PNN, Pinin, Equus caballus

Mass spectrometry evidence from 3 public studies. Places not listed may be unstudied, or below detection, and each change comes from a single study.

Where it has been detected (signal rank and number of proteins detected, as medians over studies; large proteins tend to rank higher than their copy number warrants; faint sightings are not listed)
endometrium	no. 950 of 2000 (1 study)
myofibroblasts	no. 1400 of 3200 (1 study)
superficial digital flexor tendon	no. 2800 of 4600 (1 study)